4-Phosphopantothenic acid

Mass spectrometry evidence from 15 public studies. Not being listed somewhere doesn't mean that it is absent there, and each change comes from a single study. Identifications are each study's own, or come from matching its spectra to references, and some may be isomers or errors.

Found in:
infected red blood cells (Plasmodium falciparum with Homo sapiens)	9 studies
blood plasma (Homo sapiens)	1 study
MIA PaCa-2 cells (Homo sapiens)	1 study
bone marrow-derived macrophages (Mus musculus)	1 study
cultured cells (Plasmodium falciparum)	1 study
infected red blood cells (Plasmodium falciparum)	1 study

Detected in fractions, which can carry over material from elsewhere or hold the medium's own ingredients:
cardiac fibroblasts, culture medium (Homo sapiens)	1 study

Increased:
P. falciparum-infected vs uninfected red blood cells, both untreated — magnetically purified Plasmodium falciparum 3D7 trophozoite-infected human red blood cells vs uninfected human red blood cells — 330× (n=3, technical repeats)

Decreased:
240 nM MMV693183 (2.5 h) vs untreated — magnetically purified Plasmodium falciparum 3D7 trophozoite-infected human red blood cells — 2.6× (n=6, technical repeats)